== CDH2 – Cadherin 2, Macaca fascicularis ==

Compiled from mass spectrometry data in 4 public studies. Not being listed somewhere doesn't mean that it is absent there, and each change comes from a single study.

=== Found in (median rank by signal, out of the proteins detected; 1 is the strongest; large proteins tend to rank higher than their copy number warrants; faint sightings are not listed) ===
• liver [no. 100 of 4300 (1 study)]
• cerebrospinal fluid [no. 64 of 640 (1 study)]
• cerebral cortex [no. 1300 of 5300 (1 study)]
• spinal cord [no. 1400 of 5200 (1 study)]

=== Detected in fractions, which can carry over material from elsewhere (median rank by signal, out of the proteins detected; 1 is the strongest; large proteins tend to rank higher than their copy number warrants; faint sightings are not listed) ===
• cerebral cortex, synaptosomes [no. 650 of 7900 (1 study)]